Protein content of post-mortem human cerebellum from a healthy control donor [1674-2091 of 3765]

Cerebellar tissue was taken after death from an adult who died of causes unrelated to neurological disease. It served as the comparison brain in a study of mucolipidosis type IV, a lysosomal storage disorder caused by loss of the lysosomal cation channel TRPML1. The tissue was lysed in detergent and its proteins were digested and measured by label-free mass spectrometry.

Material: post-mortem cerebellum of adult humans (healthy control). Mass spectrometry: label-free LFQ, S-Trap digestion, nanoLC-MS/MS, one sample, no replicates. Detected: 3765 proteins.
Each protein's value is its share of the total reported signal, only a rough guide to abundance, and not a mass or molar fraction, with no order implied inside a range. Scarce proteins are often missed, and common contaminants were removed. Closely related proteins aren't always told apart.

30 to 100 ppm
ABCE1 [P61221]
ABHD11 [Q8NFV4]
ABI1 [Q8IZP0]
ACAA1 [P09110]
ACBD7 [Q8N6N7]
ACSBG1 [Q96GR2]
ACTR1A [P61163]
ACTR3B [Q9P1U1]
ADAR [P55265]
ADK [P55263]
ADO [Q96SZ5]
ADPRS [Q9NX46]
ADSS2 [P30520]
AGAP3 [Q96P47]
AGFG1 [P52594]
AGO2 [Q9UKV8]
AHSG [P02765]
AJM1 [C9J069]
ALDH1B1 [P30837]
AMPD2 [Q01433]
ANXA4 [P09525]
APBA1 [Q02410]
APLP2 [Q06481]
APOL2 [Q9BQE5]
APPL2 [Q8NEU8]
ARCN1 [P48444]
ARFGAP1 [Q8N6T3]
ARFGEF3 [Q5TH69]
ARFIP2 [P53365]
ARHGDIB [P52566]
ARHGEF2 [Q92974]
ARHGEF7 [Q14155]
ARMC1 [Q9NVT9]
ARMC10 [Q8N2F6]
ARSA [P15289]
ATAD3A [Q9NVI7]
ATAT1 [Q5SQI0]
BCAP29 [Q9UHQ4]
BCAT2 [O15382]
BCS1L [Q9Y276]
BRSK1 [Q8TDC3]
BRSK2 [Q8IWQ3]
BTBD17 [A6NE02]
BTBD8 [Q5XKL5]
BZW1 [Q7L1Q6]
C11orf54 [Q9H0W9]
C11orf68 [Q9H3H3]
CAMK1D [Q8IU85]
CBR4 [Q8N4T8]
CBX5 [P45973]
CD44 [P16070]
CD81 [P60033]
CDC42BPB [Q9Y5S2]
CDC5L [Q99459]
CDH2 [P19022]
CEP170B [Q9Y4F5]
CEP76 [Q8TAP6]
CHD4 [Q14839]
CHDH [Q8NE62]
CHID1 [Q9BWS9]
CHMP2A [O43633]
CHMP3 [Q9Y3E7]
CHN2 [P52757]
CHTOP [Q9Y3Y2]
CIT [O14578]
CLASP1 [Q7Z460]
CLIP1 [P30622]
CLUH [O75153]
CMBL [Q96DG6]
CNOT1 [A5YKK6]
COMT [P21964]
COQ6 [Q9Y2Z9]
COQ9 [O75208]
CPD [O75976]
CPNE1 [Q99829]
CPSF7 [Q8N684]
CRIP2 [P52943]
CSNK2A2 [P19784]
CTSL/CTSL3P/CTSK/… [P07711]
CTSZ [Q9UBR2]
CUL1 [Q13616]
CYB5R2 [Q6BCY4]
CYRIA [Q9H0Q0]
DAG1 [Q14118]
DARS2 [Q6PI48]
DCLK2 [Q8N568]
DCPS [Q96C86]
DCTN4 [Q9UJW0]
DDX3X [O00571]
DHRS7 [Q9Y394]
DHX30 [Q7L2E3]
DIRAS1 [O95057]
DLGAP1 [O14490]
DMD [P11532]
DNAJA3 [Q96EY1]
DNAJB4 [Q9UDY4]
DNAJB6 [O75190]
DNAJC11 [Q9NVH1]
DNPEP [Q9ULA0]
DNPH1 [O43598]
DTD1 [Q8TEA8]
ECHDC1 [Q9NTX5]
EGFR [P00533]
EHD2 [Q9NZN4]
EIF1/EIF1B [P41567]
EIF1AX/EIF1AY [P47813]
EIF2AK2 [P19525]
EIF2S2 [P20042]
EIF3D [O15371]
EIF3H [O15372]
EIF3I [Q13347]
EIF5 [P55010]
EIF6 [P56537]
EIPR1 [Q53HC9]
ELMO1 [Q92556]
ENOPH1 [Q9UHY7]
EPB42 [P16452]
ERGIC1 [Q969X5]
ERMP1 [Q7Z2K6]
ERO1A [Q96HE7]
ESYT2 [A0FGR8]
EXOC1 [Q9NV70]
EXOC4 [Q96A65]
FAF2 [Q96CS3]
FAM107B [Q9H098]
FBL [P22087]
FBLL1 [A6NHQ2]
FIBP [O43427]
FIG4 [Q92562]
FIS1 [Q9Y3D6]
FMOD [Q06828]
FNTA [P49354]
FXYD6 [Q9H0Q3]
GABBR1 [Q9UBS5]
GABRD [O14764]
GAD2 [Q05329]
GART [P22102]
GCDH [Q92947]
GET3 [O43681]
GFUS [Q13630]
GHITM [Q9H3K2]
GK/GK3 [P32189]
GLTP [Q9NZD2]
GLYR1 [Q49A26]
GMPPB [Q9Y5P6]
GNB2 [P62879]
GNG12 [Q9UBI6]
GNG3 [P63215]
GNPDA1 [P46926]
GNPDA2 [Q8TDQ7]
GPM6B [Q13491]
GRIA2 [P42262]
GRIA4 [P48058]
GRID2IP [A4D2P6]
GRM3 [Q14832]
GSK3B [P49841]
GSTM1/GSTM4 [P09488]
GUCY1B1 [Q02153]
GUK1 [Q16774]
GYS1 [P13807]
HCFC1 [P51610]
HDDC2 [Q7Z4H3]
HDGFL2 [Q7Z4V5]
HIGD1A [Q9Y241]
HINT2 [Q9BX68]
HINT3 [Q9NQE9]
HIP1R [O75146]
HNMT [P50135]
HNRNPAB [Q99729]
HTATSF1 [O43719]
HTT [P42858]
IAH1 [Q2TAA2]
IQGAP1 [P46940]
ISCA1 [Q9BUE6]
ITGB1 [P05556]
JAM2 [P57087]
JPT1 [Q9UK76]
KCNAB2 [Q13303]
KCND3 [Q9UK17]
KCTD8 [Q6ZWB6]
KIFAP3 [Q92845]
KIFBP [Q96EK5]
KPNA3 [O00505]
KPNA4 [O00629]
KYAT1 [Q16773]
LAMC1 [P11047]
LAMP1 [P11279]
LCMT1 [Q9UIC8]
LCP1 [P13796]
LRRC57 [Q8N9N7]
LRRC8A [Q8IWT6]
LSM14A [Q8ND56]
LYPLA1 [O75608]
LYPLAL1 [Q5VWZ2]
LZTFL1 [Q9NQ48]
MAGI2 [Q86UL8]
MAIP1 [Q8WWC4]
MAL2 [Q969L2]
MAPK10/MAPK8 [P53779]
MAPK8IP3 [Q9UPT6]
MCTS1 [Q9ULC4]
ME1 [P48163]
MECR [Q9BV79]
METAP2 [P50579]
METTL26 [Q96S19]
MFF [Q9GZY8]
MGARP [Q8TDB4]
MGST1 [P10620]
MIA3 [Q5JRA6]
MICU3 [Q86XE3]
MLC1 [Q15049]
MPP1 [Q00013]
MPP7 [Q5T2T1]
MT-ND4 [P03905]
MTOR [P42345]
MYADM [Q96S97]
MYG1 [Q9HB07]
NAA15 [Q9BXJ9]
NAGK [Q9UJ70]
NAMPT [P43490]
NBEA [Q8NFP9]
NCK2 [O43639]
NDUFAB1 [O14561]
NDUFAF2 [Q8N183]
NDUFAF4 [Q9P032]
NECTIN1 [Q15223]
NEGR1 [Q7Z3B1]
NEO1 [Q92859]
NF1 [P21359]
NFS1 [Q9Y697]
NIF3L1 [Q9GZT8]
NIT1 [Q86X76]
NOMO1/NOMO3/NOMO2 [Q15155]
NT5C [Q8TCD5]
NT5C2 [P49902]
NUCB1 [Q02818]
NUDCD3 [Q8IVD9]
NUDT5 [Q9UKK9]
OCIAD1 [Q9NX40]
OGA [O60502]
OLFML1 [Q6UWY5]
OPA3 [Q9H6K4]
OXSR1 [O95747]
PAIP1 [Q9H074]
PAK2 [Q13177]
PBXIP1 [Q96AQ6]
PCBD1 [P61457]
PDE12 [Q6L8Q7]
PDE1B [Q01064]
PDLIM5 [Q96HC4]
PEF1 [Q9UBV8]
PFDN1 [O60925]
PGP [A6NDG6]
PGRMC2 [O15173]
PHKA1 [P46020]
PICALM [Q13492]
PKP4 [Q99569]
PLCB4 [Q15147]
PLCG1 [P19174]
PLEKHB1 [Q9UF11]
PLXNB1 [O43157]
PLXNB2 [O15031]
PMPCB [O75439]
PMVK [Q15126]
PPFIA4 [O75335]
PPID [Q08752]
PPM1F [P49593]
PPP1CC [P36873]
PPP1R12A [O14974]
PPP1R2/PPP1R2B [P41236]
PPP1R21 [Q6ZMI0]
PPP3R1 [P63098]
PPP6C [O00743]
PRCP [P42785]
PRDX4 [Q13162]
PREX1 [Q8TCU6]
PRKAA1 [Q13131]
PRKACA [P17612]
PRKAR2A [P13861]
PRKCB [P05771]
PRUNE2 [Q8WUY3]
PRXL2A [Q9BRX8]
PSD [A5PKW4]
PSMA2 [P25787]
PSMA4 [P25789]
PSMB4 [P28070]
PSMB7 [Q99436]
PSMC4 [P43686]
PSMD8 [P48556]
PSMD9 [O00233]
PSMF1 [Q92530]
PTBP2 [Q9UKA9]
PTPRA [P18433]
QKI [Q96PU8]
RAB11FIP5 [Q9BXF6]
RAB12 [Q6IQ22]
RAB37 [Q96AX2]
RAB39B [Q96DA2]
RAB3GAP1 [Q15042]
RAB5C [P51148]
RAB8B [Q92930]
RABEP1 [Q15276]
RABGAP1 [Q9Y3P9]
RABL6 [Q3YEC7]
RANBP3 [Q9H6Z4]
RAP1GAP2 [Q684P5]
RBM12 [Q9NTZ6]
RBM25 [P49756]
RCN2 [Q14257]
RDH11 [Q8TC12]
RDH14 [Q9HBH5]
RHOT2 [Q8IXI1]
ROMO1 [P60602]
RPA1 [P27694]
RPA2 [P15927]
RPL17 [P18621]
RPL18A [Q02543]
RPL24 [P83731]
RPL28 [P46779]
RPS17 [P08708]
RPS21 [P63220]
RPS27 [P42677]
RPS28 [P62857]
RPS6KA5 [O75582]
RTN4R [Q9BZR6]
SAP18 [O00422]
SCARB2 [Q14108]
SCN2B [O60939]
SEC24C [P53992]
SERPINB9 [P50453]
SETD7 [Q8WTS6]
SGTA [O43765]
SGTB [Q96EQ0]
SH3GLB1 [Q9Y371]
SHANK3 [Q9BYB0]
SIRT5 [Q9NXA8]
SLC25A1 [P53007]
SLC32A1 [Q9H598]
SLC41A3 [Q96GZ6]
SLC4A10 [Q6U841]
SLC6A9 [P48067]
SLC7A5 [Q01650]
SLTM [Q9NWH9]
SMIM13 [P0DJ93]
SNRPA1 [P09661]
SNRPC [P09234]
SNTB1 [Q13884]
SNX30 [Q5VWJ9]
SNX4 [O95219]
SNX5 [Q9Y5X3]
SPART [Q8N0X7]
SPATA20 [Q8TB22]
SRP68 [Q9UHB9]
SRRM1 [Q8IYB3]
SRRM2 [Q9UQ35]
SRSF10/SRSF12 [O75494]
SSRP1 [Q08945]
STAT3 [P40763]
STK39 [Q9UEW8]
STRN3 [Q13033]
STUB1 [Q9UNE7]
STX4 [Q12846]
SUPT16H [Q9Y5B9]
SVIP [Q8NHG7]
SYNGAP1 [Q96PV0]
SYPL1 [Q16563]
SYT7 [O43581]
TAF4 [O00268]
TBC1D10B [Q4KMP7]
TBC1D17 [Q9HA65]
TCEAL2 [Q9H3H9]
TCERG1 [O14776]
TFG [Q92734]
THNSL1 [Q8IYQ7]
THOP1 [P52888]
TIAL1 [Q01085]
TMA7 [Q9Y2S6]
TMED2 [Q15363]
TMEM33 [P57088]
TMLHE [Q9NVH6]
TMT1A [Q9H8H3]
TMX3 [Q96JJ7]
TMX4 [Q9H1E5]
TNPO1 [Q92973]
TOLLIP [Q9H0E2]
TOM1 [O60784]
TOM1L2 [Q6ZVM7]
TPD52 [P55327]
TPRG1L [Q5T0D9]
TRAPPC10 [P48553]
TSNAX [Q99598]
TTLL12 [Q14166]
TTR [P02766]
TXNDC17 [Q9BRA2]
U2AF2 [P26368]
UBASH3B [Q8TF42]
UBE2K [P61086]
UBE2V1 [Q13404]
UBE2V2 [Q15819]
UBE2Z [Q9H832]
UBQLN1 [Q9UMX0]
UBTF [P17480]
UBXN6 [Q9BZV1]
UCHL5 [Q9Y5K5]
UNC13C [Q8NB66]
VAMP1 [P23763]
VPS13C [Q709C8]
VPS16 [Q9H269]
VPS4A [Q9UN37]
WARS1 [P23381]
WASF1 [Q92558]
WASF3 [Q9UPY6]
WFS1 [O76024]
WTAP [Q15007]
ZMPSTE24 [O75844]
ZNF512 [Q96ME7]
ZYG11B [Q9C0D3]
ZYX [Q15942]